# Scp2, Sterol carrier protein 2, Cricetulus griseus

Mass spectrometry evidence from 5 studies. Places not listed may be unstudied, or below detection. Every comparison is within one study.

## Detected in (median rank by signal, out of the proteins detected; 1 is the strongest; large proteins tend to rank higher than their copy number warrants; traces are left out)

- CHO-K1GS cells [no. 330 of 4700 (1 study)]
- CHO-K1 cells [no. 390 of 3700 (4 studies, 240 to 650)]

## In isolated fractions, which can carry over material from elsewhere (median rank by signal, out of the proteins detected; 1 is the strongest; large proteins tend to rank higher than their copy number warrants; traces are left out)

- CHO cells, culture medium [no. 430 of 1400 (1 study)]